== Streptomyces coelicolor SCO6206 Putative hydroxypyruvate isomerase ==

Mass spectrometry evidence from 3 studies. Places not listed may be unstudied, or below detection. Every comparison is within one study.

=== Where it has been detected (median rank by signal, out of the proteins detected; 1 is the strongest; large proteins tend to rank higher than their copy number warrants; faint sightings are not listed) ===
* cultured cells — rank 1100 of 1800 (2 studies, 1000 to 1100)

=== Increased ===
* strain 2H1A vs wild type — Streptomyces coelicolor colonies grown on SFM agar — 2.2× (n=3)
* strain 8H1B vs wild type — Streptomyces coelicolor colonies grown on SFM agar — 1.8× (n=3)
* strain 9H1B vs wild type — Streptomyces coelicolor colonies grown on SFM agar — 2.1× (n=3)